Large ribosomal subunit protein bL32 (rpmF) in Pseudomonas aeruginosa [Q9HZN4]

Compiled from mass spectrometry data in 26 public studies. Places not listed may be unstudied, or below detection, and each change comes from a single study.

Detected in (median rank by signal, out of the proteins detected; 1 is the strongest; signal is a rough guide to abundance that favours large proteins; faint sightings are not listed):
intracellular in epithelial cells (Pseudomonas aeruginosa with Homo sapiens) | no. 100 of 4200 (1 study)
cultured cells (Pseudomonas aeruginosa with Pseudomonas phage WCHPA-P1) | no. 120 of 3400 (1 study)
cultured cells | no. 200 of 2500 (20 studies, middle half 130 to 390)
cultured cells (Pseudomonas aeruginosa with Pseudomonas phage phiKZ) | no. 220 of 3000 (2 studies, 210 to 240)

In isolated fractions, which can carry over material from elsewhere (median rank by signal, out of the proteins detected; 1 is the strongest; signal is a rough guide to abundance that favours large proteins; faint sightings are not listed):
cultured cells, membranes | no. 65 of 3600 (1 study)
cultured cells, soluble fraction | no. 64 of 2200 (1 study)

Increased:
Pseudomonas aeruginosa clinical isolate LESB58 grown in cation-adjusted Mueller-Hinton broth; hydrogen peroxide (2 h) vs untreated 2 h control: 2.2-fold (n=4)
Pseudomonas aeruginosa cultured in LB medium to early stationary phase; oxaborole-resistant mutant 5 vs wild type: 6.4-fold (n=4)
Pseudomonas aeruginosa cultured in LB medium to early stationary phase; oxaborole-resistant mutant 7 vs wild type: 5.7-fold (n=4)
Pseudomonas aeruginosa cultured in LB medium to early stationary phase; oxaborole-resistant mutant 10 vs wild type: 4.6-fold (n=4)
Pseudomonas aeruginosa cultured in LB medium to early stationary phase; oxaborole-resistant mutant 11 vs wild type: 6.3-fold (n=4)
Pseudomonas aeruginosa UCBPP-PA14 cells in MOPS minimal medium; nutrient-replete growth vs 48 h nitrogen starvation: 4.6-fold (n=4)

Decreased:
Pseudomonas aeruginosa clinical isolate LESB58 grown in cation-adjusted Mueller-Hinton broth; carbenicillin (4 h) vs untreated 4 h control: 1.5-fold (n=4)
Pseudomonas aeruginosa PA14 liquid cultures; 6 h vs 1 h of growth: 4.5-fold (n=4)
Pseudomonas aeruginosa PA14 liquid cultures; 10 h vs 1 h of growth: 5.3-fold (n=4)

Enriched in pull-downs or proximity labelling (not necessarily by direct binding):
pull-downs from Pseudomonas aeruginosa PAO1 lysate with immobilized DXPS-ABP 1 adducts; DXPS-ABP 1 adduct pull-down vs biotin control: 3.5-fold (n=3, technical repeats)